Integrin_alpha2 domain-containing protein (ITGAV), Cavia porcellus

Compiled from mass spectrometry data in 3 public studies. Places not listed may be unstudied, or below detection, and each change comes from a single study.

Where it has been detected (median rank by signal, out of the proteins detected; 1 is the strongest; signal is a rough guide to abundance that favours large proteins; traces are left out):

choroid; #150 of 6700 (1 study)
sclera; #170 of 6100 (1 study)
cochlea; #670 of 1300 (1 study)
retina; #1700 of 6600 (1 study)

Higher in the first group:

aortic constriction plus isoproterenol heart failure vs sham control — left ventricle free wall of guinea pig hearts — 1.3x (n=4)